Escherichia coli fabB – 3-oxoacyl-[acyl-carrier-protein] synthase 1

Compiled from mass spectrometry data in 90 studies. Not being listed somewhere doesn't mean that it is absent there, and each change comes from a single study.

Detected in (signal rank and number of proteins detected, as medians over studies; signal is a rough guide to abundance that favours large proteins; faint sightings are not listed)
• cultured cells (Escherichia coli with Escherichia phage hildybeyeler) — rank 110 of 2400 (1 study)
• cultured cells — rank 100 of 1600 (71 studies, middle half 68 to 140)
• cultured cells (Escherichia coli with Escherichia virus T7) — rank 140 of 2700 (1 study)
• biofilm — rank 140 of 2100 (2 studies, 60 to 230)
• adhered cells — rank 120 of 1000 (1 study)
• cultured cells (Escherichia coli with Piromyces finnis) — rank 170 of 1600 (1 study)
• cultured cells (Escherichia coli with Eggerthella lenta) — rank 180 of 1300 (1 study)
• SNU-C5 cells (Homo sapiens with Escherichia coli) — rank 4500 of 9100 (1 study)

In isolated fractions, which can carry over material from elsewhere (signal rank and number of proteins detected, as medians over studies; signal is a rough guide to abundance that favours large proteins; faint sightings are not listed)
• cultured cells, soluble fraction — rank 92 of 2100 (1 study)
• cultured cells, inclusion bodies — rank 72 of 1100 (1 study)
• cultured cells, 20S particles — rank 86 of 1100 (1 study)
• cultured cells, Tris-soluble fraction — rank 80 of 830 (1 study)
• cultured cells, insoluble fraction — rank 120 of 1500 (4 studies, 36 to 200)
• culture medium (Escherichia phage lambda with Escherichia coli) — rank 130 of 1500 (1 study)
• cultured cells, ribosomes — rank 93 of 660 (1 study)
• colony biofilm, outer membrane and extracellular matrix — rank 99 of 610 (1 study)
• cultured cells, membrane vesicles, gradient fraction 11 — rank 180 of 1900 (1 study)
• cultured cells, 30S ribosomal particles — rank 140 of 1000 (1 study)
• cultured cells, membranes — rank 190 of 1300 (1 study)
• cultured cells, 40S particles — rank 240 of 1000 (1 study)
• cultured cells, soluble high molecular weight fraction — rank 340 of 1800 (1 study)
• cultured cells, 50S ribosomal particles — rank 250 of 860 (1 study)
• cultured cells, membrane vesicles, gradient fraction 10 — rank 310 of 1100 (1 study)
• cultured cells, OOPS interphase — rank 310 of 1100 (1 study)
• cultured cells, protein aggregates — rank 640 of 2400 (1 study)

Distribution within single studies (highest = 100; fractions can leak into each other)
• fractions of cultured cells: Tris-soluble fraction 100, Tris/Triton X-100-soluble fraction 2

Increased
• Escherichia coli K12 cells recovered from titanium discs after 24 h | nanopillar surface NW-850-5 vs smooth titanium control surface | 1.3-fold (n=3)
• OOPS interphase (protein-RNA adducts) from UV-cross-linked Escherichia coli K-12 DH5α cells grown in M9LB medium | exponential phase vs lag phase | 1.4-fold (n=3)
• Escherichia coli BLR(DE3) cells grown in Luria Bertani broth | stationary phase (22 h) vs exponential phase (3 h) | 3-fold (n=5)
• human SNU-C5 colorectal cancer cells | EPEC-1 TirAA infection (2 h) vs uninfected | 38-fold (n=2)

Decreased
• Escherichia coli W3110 Δrha cells carrying a rhamnose-inducible expression vector, grown in LB | periplasmic hGH production (DsbA signal peptide) vs empty vector | 1.5-fold (n=3)
• Escherichia coli W3110 Δrha cells carrying a rhamnose-inducible expression vector, grown in LB | periplasmic hGH production (Hbp signal peptide) vs empty vector | 1.9-fold (n=3)
• Escherichia coli K-12 MG1655 cultures | lon E240K suppressor vs rnpA49 parent, both at 30 C | 1.3-fold (n=2)
• Escherichia coli K-12 MG1655 cultures | 5x rnpA49 amplification vs rnpA49 parent, both at 30 C | 1.5-fold (n=2)
• Escherichia coli K-12 MG1655 cultures | 5x rnpA49 amplification vs rnpA49 parent, both at 40 C | 1.6-fold (n=2)
• Escherichia coli cells grown in M9 minimal medium | strain LY177 vs strain BW25113, both in glucose | 3-fold (n=3)
• engineered fermentation-deficient Escherichia coli CM15 strain expressing the rBOX fatty-alcohol pathway, grown on glucose in M9 medium | evolved clones after 18 rounds of adaptive evolution vs starting unevolved strain | 2.6-fold (n=3)

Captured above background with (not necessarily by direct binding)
• Escherichia coli cultures labelled with lipoic acid probe and enriched on avidin beads | probe 1 (100 µM) vs DMSO | 6-fold (n=4)
• photoaffinity probe streptavidin pull-downs from Escherichia coli K-12 lysate | phosphohistidine analog probe pull-down vs methyl control probe pull-down | 3.4-fold (n=3)

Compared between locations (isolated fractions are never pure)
• Escherichia coli K-12 MG1655 cells grown in LB to early stationary phase | Tris/Triton X-100-soluble fraction vs Tris-soluble fraction | 25-fold lower (n=3)
• Escherichia coli cultured cells | outer membrane vesicles vs parent whole bacteria | 38-fold lower (n=3)